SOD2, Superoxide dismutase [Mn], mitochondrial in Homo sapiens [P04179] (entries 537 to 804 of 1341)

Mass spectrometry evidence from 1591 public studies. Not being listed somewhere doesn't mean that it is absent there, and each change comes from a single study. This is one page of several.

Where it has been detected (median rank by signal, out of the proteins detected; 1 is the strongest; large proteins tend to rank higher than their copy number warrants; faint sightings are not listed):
HLE-B3 cells	#920 of 4600 (1 study)
HFF cells infected with parasites (Toxoplasma gondii with Homo sapiens)	#860 of 4000 (1 study)
skin fibroblasts	#840 of 3800 (7 studies, 35 to 1800)
jejunal enteroids	#1100 of 6700 (1 study)
renal proximal tubular epithelial cells	#1200 of 7500 (1 study)
CD3+ T cells	#760 of 3100 (1 study)
H1299 cells	#1200 of 7300 (3 studies, 230 to 1500)
renal proximal tubular epithelial cells (Homo sapiens with BK polyomavirus)	#1200 of 7500 (1 study)
JSQ-3 cells	#790 of 3300 (1 study)
placenta	#550 of 1600 (3 studies, 440 to 1400)
SF188 cells	#730 of 2800 (1 study)
proximal colon	#550 of 1600 (1 study)
VCaP cells	#1100 of 6300 (2 studies, 1000 to 1200)
ascending colon	#670 of 2300 (1 study)
SCC-25 cells	#800 of 3300 (1 study)
semen	#600 of 1800 (1 study)
VM-Cub-1 cells	#690 of 2400 (1 study)
Ewing sarcoma cells	#1200 of 7300 (1 study)
tubulointerstitium	#510 of 1300 (1 study)
Kasumi-1 cells	#1000 of 5000 (2 studies, 660 to 1400)
osteoblasts	#1200 of 7100 (1 study)
PL-21 cells	#1100 of 5700 (1 study)
umbilical vein endothelial cells	#1100 of 5400 (5 studies, 710 to 3100)
lung endothelial cells	#1300 of 8500 (1 study)
glioblastoma stem cells	#780 of 2900 (2 studies, 670 to 890)
internal thoracic artery endothelial cells	#790 of 3000 (1 study)
honeycomb cyst airway	#860 of 3500 (1 study)
gingival crevicular fluid	#430 of 880 (1 study)
A-498 cells	#1100 of 5300 (2 studies, 320 to 1800)
LNCaP AI cells	#1200 of 6700 (1 study)
cortex-derived Silk-Ovarioids	#350 of 580 (1 study)
A549 cells (Homo sapiens with Influenza B virus)	#1100 of 5300 (1 study)
aortic endothelial cells	#1100 of 6100 (2 studies, 540 to 1700)
myoblasts	#760 of 2700 (2 studies, 350 to 1200)
RD cells	#1300 of 7700 (2 studies, 380 to 2200)
THP-1 cells (Homo sapiens with Semliki Forest virus)	#1000 of 4900 (1 study)
HUVEC	#1200 of 6300 (6 studies, 900 to 2300)
BPH1 cells	#590 of 1600 (1 study)
HMC3 cells	#1300 of 8100 (2 studies, 690 to 2000)
tumor interstitial fluid	#700 of 2200 (1 study)
cortical organoids	#1000 of 4800 (5 studies, 430 to 1600)
WPMY-1 cells	#830 of 3100 (1 study)
NCH82 cells	#770 of 2600 (1 study)
cardiac endothelial cells	#1400 of 8400 (1 study)
T24 cells	#1000 of 4400 (4 studies, 710 to 1400)
SK-N-SH cells	#870 of 3300 (1 study)
urothelial tumor cells	#920 of 3700 (1 study)
THP-1 cells	#1100 of 4800 (17 studies, middle half 960 to 1400)
A431/CCKBR cells	#900 of 3500 (1 study)
A549 cells (Homo sapiens with Severe acute respiratory syndrome coronavirus 2)	#980 of 4100 (4 studies, 420 to 1200)
neural progenitor cells	#1200 of 5700 (5 studies, 460 to 1500)
H1975 cells	#850 of 3000 (1 study)
DLD-1 cells	#1100 of 4600 (7 studies, 820 to 1300)
medulloblastoma	#1400 of 7700 (2 studies, 780 to 1900)
tear fluid	#800 of 2700 (6 studies, 400 to 1700)
ileal surface epithelium	#500 of 1100 (1 study)
bone marrow reticulocytes	#650 of 1700 (1 study)
K562 cells	#1200 of 6200 (20 studies, middle half 780 to 1500)
pancreatic cancer cells	#1200 of 6300 (3 studies, 830 to 3000)
kidney endothelial cells	#1400 of 8500 (1 study)
NT2 cells	#1200 of 6100 (2 studies, 800 to 1700)
COR-L24 cells	#1500 of 8500 (1 study)
telencephalic organoids	#1200 of 5900 (1 study)
NCI-H1975 cells	#1200 of 5500 (2 studies, 820 to 1500)
EGI-1 cells	#1200 of 5800 (1 study)
intestinal epithelial cell monolayers	#1200 of 5500 (1 study)
UM-UC-3 cells	#1000 of 4100 (2 studies, 990 to 1100)
LM3 cells	#1200 of 5300 (1 study)
testis	#1000 of 3900 (2 studies, 780 to 1200)
HPAC cells	#1300 of 6100 (1 study)
OMM2.5 cells	#940 of 3400 (1 study)
LPS141 cells	#1300 of 6600 (1 study)
D283 Med cells	#1600 of 9600 (1 study)
KM12L4a cells	#1200 of 5600 (1 study)
mammary epithelial and breast cancer cell lines	#1100 of 4300 (1 study)
AC16 cells	#1300 of 6500 (2 studies, 810 to 1900)
BLM cells	#1500 of 7700 (1 study)
blood plasma	#510 of 920 (2 studies, 450 to 560)
ChiPS4 cells	#1000 of 3900 (1 study)
bone marrow stromal cells	#660 of 1600 (1 study)
saliva	#470 of 790 (5 studies, 160 to 530)
QBI-293 cells	#1400 of 7000 (1 study)
HPAF-II cells	#980 of 3400 (2 studies, 450 to 1500)
urothelial tumoroids	#1000 of 3800 (1 study)
HFFF-TERT fibroblasts (Homo sapiens with human cytomegalovirus)	#1300 of 5800 (1 study)
293T cells (Homo sapiens with Severe acute respiratory syndrome coronavirus 2)	#1500 of 7600 (1 study)
HCT116 cells	#1300 of 5500 (30 studies, middle half 820 to 1800)
HL-60 cells	#1000 of 3800 (3 studies, 320 to 1100)
fibroblasts	#1300 of 5700 (6 studies, 97 to 4400)
iPSC-derived neurons	#1400 of 6800 (6 studies, 760 to 2100)
iPSC-derived cortical neurons	#1300 of 5500 (2 studies, 670 to 1900)
Jurkat cells	#1400 of 6500 (15 studies, middle half 1200 to 1900)
SKM-1 cells	#1300 of 6000 (1 study)
neural stem cell spheroids	#890 of 2600 (1 study)
neuroepithelial stem cells	#980 of 3200 (1 study)
prostate cancer organoids	#1500 of 7100 (1 study)
H441 cells	#1500 of 7600 (3 studies, 810 to 1700)
ARPE-19 cells	#1400 of 6600 (2 studies, 1300 to 1500)
MRC-5 cells	#1000 of 3600 (2 studies, 330 to 1800)
EBC-1 cells	#1200 of 5000 (2 studies, 380 to 2100)
SK-N-SH cells (Homo sapiens with Japanese encephalitis virus)	#1000 of 3200 (1 study)
RPMI-8226 cells	#1200 of 4900 (3 studies, 500 to 1400)
appendix	#800 of 2000 (1 study)
ERα-CALUX cells	#1200 of 4700 (1 study)
brain organoids (Homo sapiens with Oropouche virus)	#1300 of 5200 (1 study)
stool microbiome (microbial community with Homo sapiens)	#480 of 720 (1 study)
wound fluid	#490 of 750 (1 study)
A549 cells	#1400 of 6200 (27 studies, middle half 860 to 1700)
iPSC-derived skeletal muscle cells	#620 of 1200 (1 study)
HAP1 cells	#1500 of 7000 (10 studies, middle half 1300 to 2000)
Huh7 cells (Homo sapiens with Severe acute respiratory syndrome coronavirus 2)	#1400 of 5900 (2 studies, 1300 to 1500)
U2OS cells	#1300 of 5000 (19 studies, middle half 590 to 1700)
stem cell-derived cardiomyocyte aggregates	#1200 of 4000 (1 study)
iPSC-derived podocytes	#1100 of 3400 (1 study)
HaCaT cells	#920 of 2500 (9 studies, middle half 700 to 1400)
C-28/I2 cells	#1100 of 3800 (1 study)
RKO cells	#1400 of 5900 (7 studies, 1100 to 3200)
MV4-11 cells	#1500 of 6300 (6 studies, 1200 to 2400)
induced pluripotent stem cells	#1600 of 7200 (19 studies, middle half 1100 to 2200)
thyroid	#820 of 1900 (3 studies, 360 to 990)
SK-MEL-2 cells	#1500 of 6600 (1 study)
NP/inner annulus fibrosus	#590 of 990 (1 study)
pleura	#1400 of 5500 (1 study)
cancer cell lines	#1600 of 6900 (2 studies, 1300 to 1800)
SK-N-BE(2) cells (Homo sapiens with Human alphaherpesvirus 3)	#1400 of 5600 (1 study)
terminal ileum	#730 of 1500 (1 study)
SK-N-SH cells (Homo sapiens with West Nile virus)	#1100 of 3200 (1 study)
frontal lobe	#1000 of 3000 (1 study)
umbilical cord blood	#890 of 2200 (1 study)
bladder cancer cell lines	#1300 of 4900 (1 study)
GP2d cells	#1500 of 6200 (1 study)
pancreatic stellate cells	#980 of 2600 (2 studies, 700 to 1300)
adipose-derived stem cells	#1100 of 3100 (1 study)
OCI-AML3 cells	#1400 of 5100 (2 studies, 1200 to 1500)
EA.hy926 cells	#1700 of 7900 (2 studies, 1400 to 2100)
CD4+ CAR-T cells	#1400 of 5100 (1 study)
meibomian gland carcinoma cells	#1200 of 3800 (1 study)
N/TERT-1 keratinocytes	#1600 of 6900 (1 study)
LNCaP-abl cells	#840 of 1900 (1 study)
nucleus pulposus	#560 of 830 (1 study)
cultured breast cell line	#1600 of 6900 (1 study)
NUGC cells	#920 of 2200 (1 study)
dental pulp stem cells	#1300 of 4400 (1 study)
SD-1 cells	#1500 of 5700 (1 study)
SIG-M5 cells	#1500 of 5800 (1 study)
intervertebral disc (Homo sapiens with Mycobacterium tuberculosis)	#730 of 1400 (1 study)
hCMEC/D3 cells	#1500 of 5500 (2 studies, 940 to 2000)
TEX cells	#1600 of 6800 (1 study)
colon organoids	#1200 of 3300 (3 studies, 1000 to 1400)
NCI-H660 cells	#2000 of 9500 (1 study)
T47D cells	#1200 of 3700 (6 studies, 150 to 2900)
brain endothelial cells	#1900 of 8500 (1 study)
SeAx cells	#1200 of 3500 (1 study)
mammary gland	#620 of 950 (1 study)
A549 cells (Homo sapiens with Human adenovirus C serotype 5)	#1500 of 5600 (1 study)
spleen	#1200 of 3200 (1 study)
hTERT-BJ-5ta fibroblasts	#990 of 2300 (1 study)
BJ-5ta cells	#1600 of 6400 (1 study)
parietal cortex	#1200 of 3700 (1 study)
HMEC-1 cells	#1200 of 3300 (1 study)
activated CD4+ T cells	#1200 of 3400 (1 study)
endothelial cells	#1400 of 4300 (1 study)
HT-29 cells	#1900 of 8300 (4 studies, 990 to 3200)
CHLA-266 cells	#1100 of 2700 (1 study)
UMRC-2 cells	#1000 of 2400 (1 study)
fibroblasts (Homo sapiens with human cytomegalovirus)	#1700 of 6600 (1 study)
OMM2.3 cells	#1200 of 3300 (1 study)
osteosarcoma cells	#1800 of 7100 (1 study)
keratinocytes	#1300 of 4100 (6 studies, 160 to 1800)
RD cells (Homo sapiens with Enterovirus A71)	#1100 of 2600 (1 study)
OE19 cells	#1200 of 3200 (1 study)
MD55A3 cells	#1900 of 7700 (1 study)
HCC38 cells	#660 of 960 (1 study)
HaCaT cells (Homo sapiens with Human alphaherpesvirus 1)	#1600 of 5800 (1 study)
293T cells	#1600 of 5400 (2 studies, 1400 to 1700)
iris	#1100 of 2800 (1 study)
coronary artery endothelial cells	#1500 of 4700 (3 studies, 1200 to 1700)
myoblasts (Homo sapiens with Zika virus)	#1200 of 3300 (1 study)
Flp-In T-REx 293 cells	#2000 of 8300 (1 study)
B-ALL cells	#950 of 1800 (1 study)
ML-2 cells	#1700 of 5800 (1 study)
iPSC-derived cardiomyocyte differentiation culture	#1500 of 4400 (1 study)
SNU-C5 cells (Homo sapiens with Escherichia coli)	#2100 of 9100 (1 study)
RERF-LC-KJ cells	#1300 of 3300 (1 study)
RPE1 cells	#1200 of 3000 (5 studies, 280 to 1700)
LNCaP cells	#1600 of 5000 (8 studies, middle half 1300 to 1900)
hESC-derived organoids	#1900 of 7200 (1 study)
bile	#1000 of 2000 (2 studies, 590 to 1500)
RC-K8 cells	#2000 of 7800 (1 study)
OVSAHO cells	#1600 of 5000 (1 study)
AC16 cells (Homo sapiens with Severe acute respiratory syndrome coronavirus 2)	#1500 of 4400 (1 study)
alveoli	#860 of 1400 (1 study)
SNU-C5 cells	#2000 of 8000 (1 study)
hTERT RPE-1 cells	#1900 of 7100 (3 studies, 1500 to 5400)
SQ20B cells	#1300 of 3200 (1 study)
SH-SY5Y cells	#2000 of 7500 (13 studies, middle half 1400 to 3500)
GSC456 glioblastoma stem cells	#2000 of 7000 (1 study)
MDA-MB-231-LM2 cells	#1800 of 5600 (1 study)
iPS cells	#1400 of 3400 (5 studies, 1000 to 2500)
Ewing sarcoma xenograft tumors (Homo sapiens with Mus musculus)	#1800 of 5600 (1 study)
colorectal cancer organoids	#1900 of 6200 (3 studies, 1200 to 3100)
RH36 cells	#1500 of 4300 (1 study)
blood	#1400 of 3400 (1 study)
IGROV1 cells	#1700 of 5200 (1 study)
bone marrow mesenchymal stem cells	#1500 of 4000 (3 studies, 180 to 2600)
HFFF-TERT fibroblasts (Homo sapiens with Human betaherpesvirus 5)	#2000 of 7000 (2 studies, 1500 to 2600)
Panc 10.05 cells	#1800 of 5500 (1 study)
AsPC-1 cells	#1500 of 4000 (3 studies, 1100 to 1900)
epithelium overlying fibroblastic foci	#1200 of 2500 (1 study)
thymus	#1400 of 3100 (1 study)
A549-hACE2 cells	#2000 of 6700 (1 study)
mesangial cells	#2000 of 6800 (1 study)
monocyte-derived dendritic cells	#1100 of 2100 (1 study)
pancreatic duct-like organoids	#1800 of 5200 (2 studies, 1600 to 2000)
embryonic stem cells	#2100 of 7100 (6 studies, 910 to 3600)
urine	#1200 of 2300 (1 study)
anus	#1300 of 2600 (1 study)
PC-3 and PC-3M cells	#1300 of 2600 (1 study)
metastatic tumor	#1200 of 2100 (1 study)
bone marrow mesenchymal progenitor cells	#1500 of 3500 (1 study)
small airway	#1300 of 2600 (1 study)
UPMM2 cells	#1400 of 3000 (1 study)
Capan-2 cells	#1800 of 4900 (1 study)
H292 cells	#1100 of 1700 (1 study)
H4 cells	#1800 of 5100 (1 study)
WM-266-4 cells	#1300 of 2500 (1 study)
MM.1S cells	#2000 of 5900 (7 studies, 1200 to 4700)
T2 cells	#1800 of 4700 (1 study)
BxPC-3 cells	#1500 of 3400 (2 studies)
A549-hACE2 cells (Homo sapiens with Severe acute respiratory syndrome coronavirus 2)	#2100 of 6700 (1 study)
low-density neutrophils	#1500 of 3200 (1 study)
Hs 766T cells	#1400 of 2700 (1 study)
SupT1 cells	#1200 of 2300 (1 study)
SK-N-BE(2)-C cells	#1800 of 4700 (1 study)
BT-474 cells	#2100 of 6100 (3 studies, 1400 to 2300)
medulla oblongata	#1400 of 2900 (1 study)
MCF-7 cells	#1900 of 5000 (23 studies, middle half 1600 to 2400)
naive T cells	#2000 of 5400 (1 study)
SCC61 cells	#1500 of 3300 (1 study)
SW480 cells	#2200 of 6700 (8 studies, middle half 1500 to 2400)
imBMEP-A cells	#1600 of 3500 (1 study)
ABC-1 cells	#1600 of 3300 (1 study)
naive pluripotent stem cells	#1800 of 4300 (1 study)
giant cell tumor of bone cells	#2300 of 7000 (1 study)
cultured cancer cells	#2500 of 8300 (1 study)
HFFF2 cells	#2200 of 6700 (1 study)
RT-112 cells	#1400 of 2600 (2 studies)
PeTa cells	#1700 of 3700 (1 study)
hematopoietic stem cells	#1600 of 3500 (1 study)
KURAMOCHI cells	#2000 of 5100 (1 study)
A375 cells	#2200 of 6000 (13 studies, middle half 1900 to 2600)
HT-1080 cells	#2300 of 6600 (4 studies, 400 to 4600)
trophectoderm-like cells	#2600 of 8600 (1 study)
temporal lobe	#1700 of 3800 (1 study)
MOLT-4 cells	#2100 of 5600 (2 studies, 940 to 3200)
HBEC3-KT cells	#1900 of 4600 (1 study)
HSMM-C3 cells	#1800 of 4100 (1 study)
CD8+ CAR-T cells	#2300 of 6400 (1 study)
HCCLM3 cells	#2200 of 5800 (1 study)
lentoid bodies	#2700 of 8700 (1 study)
dental plaque (microbial community with Homo sapiens)	#1400 of 2500 (1 study)
ACH-3P cells	#1500 of 2600 (1 study)
SK-MEL-147 cells	#2600 of 8000 (1 study)
triple-negative breast cancer cells	#1400 of 2300 (1 study)
OCI-Ly1 cells	#2600 of 7900 (1 study)
lymphoblastoid cells	#1800 of 3600 (2 studies, 1500 to 2000)
NB1 cells	#2700 of 8300 (2 studies, 850 to 4500)
MFM223 and MDA-MB-231 cells	#2500 of 6900 (1 study)